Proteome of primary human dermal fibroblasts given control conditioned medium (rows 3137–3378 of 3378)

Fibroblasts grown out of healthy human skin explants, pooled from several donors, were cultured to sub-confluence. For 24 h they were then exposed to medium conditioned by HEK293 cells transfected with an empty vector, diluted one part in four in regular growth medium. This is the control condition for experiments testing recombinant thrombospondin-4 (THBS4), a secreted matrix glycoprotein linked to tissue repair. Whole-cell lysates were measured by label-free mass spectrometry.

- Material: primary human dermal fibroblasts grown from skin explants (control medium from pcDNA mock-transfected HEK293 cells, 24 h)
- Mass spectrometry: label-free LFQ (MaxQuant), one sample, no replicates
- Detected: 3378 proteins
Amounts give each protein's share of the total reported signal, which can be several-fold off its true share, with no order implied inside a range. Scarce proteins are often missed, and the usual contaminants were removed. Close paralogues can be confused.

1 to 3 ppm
symbol	accession	protein_name
AACS	Q86V21	Acetoacetyl-CoA synthetase
AARS2	Q5JTZ9	Alanine--tRNA ligase, mitochondrial
ADAMTS1	Q9UHI8	A disintegrin and metalloproteinase with thrombospondin motifs 1
AIFM2	Q9BRQ8	Ferroptosis suppressor protein 1
AKAP11	Q9UKA4	A-kinase anchor protein 11
ANKZF1	Q9H8Y5	tRNA endonuclease ANKZF1
AP3M2	P53677	AP-3 complex subunit mu-2
ARHGAP12	Q8IWW6	Rho GTPase-activating protein 12
ARHGEF40	Q8TER5	Rho guanine nucleotide exchange factor 40
ARIH2	O95376	E3 ubiquitin-protein ligase ARIH2
ARMCX1	Q9P291	Armadillo repeat-containing X-linked protein 1
ASPSCR1	Q9BZE9	Tether containing UBX domain for GLUT4
ATL1	Q8WXF7	Atlastin-1
AXL	P30530	Tyrosine-protein kinase receptor UFO
BAG5	Q9UL15	BAG family molecular chaperone regulator 5
BCAR1	P56945	Breast cancer anti-estrogen resistance protein 1
BCL2L13	Q9BXK5	Bcl-2-like protein 13
BIRC6	Q9NR09	Dual E2 ubiquitin-conjugating enzyme/E3 ubiquitin-protein ligase BIRC6
BLOC1S1	P78537	Biogenesis of lysosome-related organelles complex 1 subunit 1
BMP2K	Q9NSY1	BMP-2-inducible protein kinase
BUD31	P41223	Protein BUD31 homolog
BYSL	Q13895	Bystin
C8orf82	Q6P1X6	UPF0598 protein C8orf82
CAMSAP2	Q08AD1	Calmodulin-regulated spectrin-associated protein 2
CC2D1A	Q6P1N0	Coiled-coil and C2 domain-containing protein 1A
CCDC80	Q76M96	Coiled-coil domain-containing protein 80
CD9	P21926	CD9 antigen
CDC42BPA	Q5VT25	Serine/threonine-protein kinase MRCK alpha
CDK17	Q00537	Cyclin-dependent kinase 17
CDK2/CDK3	P24941	Cyclin-dependent kinase 2
CES1	P23141	Liver carboxylesterase 1
CHPF2	Q9P2E5	Chondroitin sulfate glucuronyltransferase
CLASP2	O75122	CLIP-associating protein 2
CLIC2	O15247	Chloride intracellular channel protein 2
CNOT7	Q9UIV1	CCR4-NOT transcription complex subunit 7
COG3	Q96JB2	Conserved oligomeric Golgi complex subunit 3
CUL7	Q14999	Cullin-7
CYB5R2	Q6BCY4	NADH-cytochrome b5 reductase 2
CYP7B1	O75881	Cytochrome P450 7B1
DARS2	Q6PI48	Aspartate--tRNA ligase, mitochondrial
DBR1	Q9UK59	Lariat debranching enzyme
DDI2	Q5TDH0	Protein DDI1 homolog 2
DDX24	Q9GZR7	ATP-dependent RNA helicase DDX24
DERL2	Q9GZP9	Derlin-2
DHX16	O60231	Pre-mRNA-splicing factor ATP-dependent RNA helicase DHX16
DHX36	Q9H2U1	ATP-dependent DNA/RNA helicase DHX36
DHX38	Q92620	Pre-mRNA-splicing factor ATP-dependent RNA helicase PRP16
DNAJB2	P25686	DnaJ homolog subfamily B member 2
DNMT1	P26358	DNA (cytosine-5)-methyltransferase 1
DSEL	Q8IZU8	Dermatan-sulfate epimerase-like protein
EHHADH	Q08426	Peroxisomal bifunctional enzyme
ELP2	Q6IA86	Elongator complex protein 2
ERGIC2	Q96RQ1	Endoplasmic reticulum-Golgi intermediate compartment protein 2
ERMP1	Q7Z2K6	Endoplasmic reticulum metallopeptidase 1
EXD2	Q9NVH0	Exonuclease 3'-5' domain-containing protein 2
FAM234A	Q9H0X4	Protein FAM234A
FBXL18	Q96ME1	F-box/LRR-repeat protein 18
FBXO30	Q8TB52	F-box only protein 30
FLAD1	Q8NFF5	FAD synthase
FOCAD	Q5VW36	Focadhesin
FRMD8	Q9BZ67	FERM domain-containing protein 8
GALM	Q96C23	Galactose mutarotase
GAS6	Q14393	Growth arrest-specific protein 6
GGPS1	O95749	Geranylgeranyl pyrophosphate synthase
GNAI1	P63096	Guanine nucleotide-binding protein G(i) subunit alpha-1
GOLGA1	Q92805	Golgin subfamily A member 1
GPHN	Q9NQX3	Gephyrin
GPN1	Q9HCN4	GPN-loop GTPase 1
GPR89A/GPR89B	B7ZAQ6	Golgi pH regulator A
GSTZ1	O43708	Maleylacetoacetate isomerase
GTF2F1	P35269	General transcription factor IIF subunit 1
HDHD5	Q9BXW7	Haloacid dehalogenase-like hydrolase domain-containing 5
HEATR5A	Q86XA9	HEAT repeat-containing protein 5A
HEATR5B	Q9P2D3	HEAT repeat-containing protein 5B
HFE	Q30201	Hereditary hemochromatosis protein
HIGD2A	Q9BW72	HIG1 domain family member 2A, mitochondrial
HMGCS1	Q01581	Hydroxymethylglutaryl-CoA synthase, cytoplasmic
HSPA12A	O43301	Heat shock 70 kDa protein 12A
HYI	Q5T013	Putative hydroxypyruvate isomerase
INPP1	P49441	Inositol polyphosphate 1-phosphatase
ITFG1	Q8TB96	T-cell immunomodulatory protein
ITSN1	Q15811	Intersectin-1
JUP	P14923	Junction plakoglobin
KCTD9	Q7L273	BTB/POZ domain-containing protein KCTD9
KIAA2013	Q8IYS2	Uncharacterized protein KIAA2013
KIF13A	Q9H1H9	Kinesin-like protein KIF13A
LARS2	Q15031	Leucine--tRNA ligase, mitochondrial
LLGL1	Q15334	Lethal(2) giant larvae protein homolog 1
LPGAT1	Q92604	Acyl-CoA:lysophosphatidylglycerol acyltransferase 1
LUZP1	Q86V48	Leucine zipper protein 1
LZTR1	Q8N653	Leucine-zipper-like transcriptional regulator 1
MAIP1	Q8WWC4	m-AAA protease-interacting protein 1, mitochondrial
MAP3K7	O43318	Mitogen-activated protein kinase kinase kinase 7
MARK3	P27448	MAP/microtubule affinity-regulating kinase 3
METTL13	Q8N6R0	eEF1A lysine and N-terminal methyltransferase
MFN1	Q8IWA4	Mitofusin-1
MGAT4B	Q9UQ53	Alpha-1,3-mannosyl-glycoprotein 4-beta-N-acetylglucosaminyltransferase B
MICU2	Q8IYU8	Calcium uptake protein 2, mitochondrial
MIPEP	Q99797	Mitochondrial intermediate peptidase
MLF2	Q15773	Myeloid leukemia factor 2
MLST8	Q9BVC4	Target of rapamycin complex subunit LST8
MRPS15	P82914	Small ribosomal subunit protein uS15m
MRPS28	Q9Y2Q9	Small ribosomal subunit protein bS1m
MRPS6	P82932	Small ribosomal subunit protein bS6m
MRTO4	Q9UKD2	mRNA turnover protein 4 homolog
MSH3	P20585	DNA mismatch repair protein Msh3
MTM1	Q13496	Myotubularin
NAA30	Q147X3	N-alpha-acetyltransferase 30
NAT1	P18440	Arylamine N-acetyltransferase 1
NCAPG	Q9BPX3	Condensin complex subunit 3
NCS1	P62166	Neuronal calcium sensor 1
NELFE	P18615	Negative elongation factor E
NEMF	O60524	Ribosome quality control complex subunit NEMF
NF1	P21359	Neurofibromin
NMNAT1	Q9HAN9	Nicotinamide/nicotinic acid mononucleotide adenylyltransferase 1
NRBP2	Q9NSY0	Nuclear receptor-binding protein 2
NUDT16	Q96DE0	U8 snoRNA-decapping enzyme
NUP98	P52948	Nuclear pore complex protein Nup98-Nup96
OSBPL1A	Q9BXW6	Oxysterol-binding protein-related protein 1
OSBPL2	Q9H1P3	Oxysterol-binding protein-related protein 2
OSBPL5	Q9H0X9	Oxysterol-binding protein-related protein 5
P4HTM	Q9NXG6	Transmembrane prolyl 4-hydroxylase
PALS1	Q8N3R9	Protein PALS1
PCCB	P05166	Propionyl-CoA carboxylase beta chain, mitochondrial
PCID2	Q5JVF3	PCI domain-containing protein 2
PDPR	Q8NCN5	Pyruvate dehydrogenase phosphatase regulatory subunit, mitochondrial
PHF6	Q8IWS0	PHD finger protein 6
PI4KB	Q9UBF8	Phosphatidylinositol 4-kinase beta
PIK3C3	Q8NEB9	Phosphatidylinositol 3-kinase catalytic subunit type 3
PIK3R1	P27986	Phosphatidylinositol 3-kinase regulatory subunit alpha
PIK3R4	Q99570	Phosphoinositide 3-kinase regulatory subunit 4
PIP4K2B	P78356	Phosphatidylinositol 5-phosphate 4-kinase type-2 beta
PLEKHA5	Q9HAU0	Pleckstrin homology domain-containing family A member 5
POLR2L	P62875	DNA-directed RNA polymerases I, II, and III subunit RPABC5
POP1	Q99575	Ribonucleases P/MRP protein subunit POP1
PPIL4	Q8WUA2	Peptidyl-prolyl cis-trans isomerase-like 4
PPP1R37	O75864	Protein phosphatase 1 regulatory subunit 37
PPP6R1	Q9UPN7	Serine/threonine-protein phosphatase 6 regulatory subunit 1
PRKCI	P41743	Protein kinase C iota type
PRKD2	Q9BZL6	Serine/threonine-protein kinase D2
PRPF40A	O75400	Pre-mRNA-processing factor 40 homolog A
PRRX1/PRRX2	P54821	Paired mesoderm homeobox protein 1
PTPN9	P43378	Tyrosine-protein phosphatase non-receptor type 9
PUS1	Q9Y606	Pseudouridylate synthase 1 homolog
QTRT1	Q9BXR0	Queuine tRNA-ribosyltransferase catalytic subunit 1
RANBP2	P49792	E3 SUMO-protein ligase RanBP2
RBM27	Q9P2N5	RNA-binding protein 27
RELCH	Q9P260	RAB11-binding protein RELCH
RFC1	P35251	Replication factor C subunit 1
RGS10	O43665	Regulator of G-protein signaling 10
RIPK3	Q9Y572	Receptor-interacting serine/threonine-protein kinase 3
RNF25	Q96BH1	E3 ubiquitin-protein ligase RNF25
RRM2	P31350	Ribonucleoside-diphosphate reductase subunit M2
RRM2B	Q7LG56	Ribonucleoside-diphosphate reductase subunit M2 B
SAMD9	Q5K651	Sterile alpha motif domain-containing protein 9
SARS2	Q9NP81	Serine--tRNA ligase, mitochondrial
SDHC	Q99643	Succinate dehydrogenase cytochrome b560 subunit, mitochondrial
SEC23B	Q15437	Protein transport protein Sec23B
SELENOO	Q9BVL4	Protein adenylyltransferase SelO, mitochondrial
SERPINB9	P50453	Serpin B9
SETD3	Q86TU7	Actin-histidine N-methyltransferase
SIGMAR1	Q99720	Sigma non-opioid intracellular receptor 1
SLC4A2	P04920	Anion exchange protein 2
SMC3	Q9UQE7	Structural maintenance of chromosomes protein 3
SMTN	P53814	Smoothelin
SNAPIN	O95295	SNARE-associated protein Snapin
SNTB2	Q13425	Beta-2-syntrophin
SNX33	Q8WV41	Sorting nexin-33
SNX7	Q9UNH6	Sorting nexin-7
SP100	P23497	Nuclear autoantigen Sp-100
SPRYD4	Q8WW59	SPRY domain-containing protein 4
SPTLC2	O15270	Serine palmitoyltransferase 2
SRXN1	Q9BYN0	Sulfiredoxin-1
STX3	Q13277	Syntaxin-3
STX6	O43752	Syntaxin-6
TBC1D10B	Q4KMP7	TBC1 domain family member 10B
THBD	P07204	Thrombomodulin
TIMM23B/TIMM23	Q5SRD1	Mitochondrial import inner membrane translocase subunit Tim23B
TJP2	Q9UDY2	Tight junction protein 2
TNFAIP8L3	Q5GJ75	Tumor necrosis factor alpha-induced protein 8-like protein 3
TNPO3	Q9Y5L0	Transportin-3
TOR2A	Q5JU69	Torsin-2A
TPRKB	Q9Y3C4	EKC/KEOPS complex subunit TPRKB
TRAPPC1	Q9Y5R8	Trafficking protein particle complex subunit 1
TRAPPC12	Q8WVT3	Trafficking protein particle complex subunit 12
TRIM26	Q12899	Tripartite motif-containing protein 26
TRIM3	O75382	Tripartite motif-containing protein 3
TRMT5	Q32P41	tRNA (guanine(37)-N(1))-methyltransferase
TSC22D1	Q15714	TSC22 domain family protein 1
TSC22D4	Q9Y3Q8	TSC22 domain family protein 4
UBL7	Q96S82	Ubiquitin-like protein 7
UBR1	Q8IWV7	E3 ubiquitin-protein ligase UBR1
URM1	Q9BTM9	Ubiquitin-related modifier 1
USP48	Q86UV5	Ubiquitin carboxyl-terminal hydrolase 48
UXS1	Q8NBZ7	UDP-glucuronic acid decarboxylase 1
VPS37B	Q9H9H4	Vacuolar protein sorting-associated protein 37B
VPS41	P49754	Vacuolar protein sorting-associated protein 41 homolog
VPS53	Q5VIR6	Vacuolar protein sorting-associated protein 53 homolog
WDR55	Q9H6Y2	WD repeat-containing protein 55
WDR6	Q9NNW5	tRNA (34-2'-O)-methyltransferase regulator WDR6
XRN1	Q8IZH2	5'-3' exoribonuclease 1
YY1	P25490	Transcriptional repressor protein YY1
ZC3H4	Q9UPT8	Zinc finger CCCH domain-containing protein 4
ZC3HC1	Q86WB0	Zinc finger C3HC-type protein 1
ZFTRAF1	P0DTL6	Zinc finger TRAF-type-containing protein 1
ZNF330	Q9Y3S2	Zinc finger protein 330
ZNF428	Q96B54	Zinc finger protein 428
ZNFX1	Q9P2E3	NFX1-type zinc finger-containing protein 1

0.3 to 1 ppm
symbol	protein_id	name
ABCB6	Q9NP58	ATP-binding cassette sub-family B member 6
ANAPC5	Q9UJX4	Anaphase-promoting complex subunit 5
ARHGAP21	Q5T5U3	Rho GTPase-activating protein 21
ATG2B	Q96BY7	Autophagy-related protein 2 homolog B
C8orf33	Q9H7E9	UPF0488 protein C8orf33
CDC23	Q9UJX2	Cell division cycle protein 23 homolog
CFAP20	Q9Y6A4	Cilia- and flagella-associated protein 20
CPNE2	Q96FN4	Copine-2
DPH5	Q9H2P9	Diphthine methyl ester synthase
DSE	Q9UL01	Dermatan-sulfate epimerase
GPD1L	Q8N335	Glycerol-3-phosphate dehydrogenase 1-like protein
KATNAL1	Q9BW62	Katanin p60 ATPase-containing subunit A-like 1
KIF1C	O43896	Kinesin-like protein KIF1C
LPIN1	Q14693	Phosphatidate phosphatase LPIN1
MAEA	Q7L5Y9	E3 ubiquitin-protein transferase MAEA
MPDZ	O75970	Multiple PDZ domain protein
NDST1/NDST2	P52848	Bifunctional heparan sulfate N-deacetylase/N-sulfotransferase 1
NT5C3B	Q969T7	7-methylguanosine phosphate-specific 5'-nucleotidase
PARP10	Q53GL7	Protein mono-ADP-ribosyltransferase PARP10
PCM1	Q15154	Pericentriolar material 1 protein
PDCL	Q13371	Phosducin-like protein
PID1	Q7Z2X4	PTB-containing, cubilin and LRP1-interacting protein
PLCD3	Q8N3E9	1-phosphatidylinositol 4,5-bisphosphate phosphodiesterase delta-3
POGLUT2	Q6UW63	Protein O-glucosyltransferase 2
PTGR2	Q8N8N7	Prostaglandin reductase 2
RNASEH2C	Q8TDP1	Ribonuclease H2 subunit C
RNASEL	Q05823	2-5A-dependent ribonuclease
RRP12	Q5JTH9	RRP12-like protein
SERPINF1	P36955	Pigment epithelium-derived factor
SHMT1	P34896	Serine hydroxymethyltransferase, cytosolic
SVIL	O95425	Supervillin
TGFBRAP1	Q8WUH2	Transforming growth factor-beta receptor-associated protein 1
TRMT1	Q9NXH9	tRNA (guanine(26)-N(2))-dimethyltransferase
VPS52	Q8N1B4	Vacuolar protein sorting-associated protein 52 homolog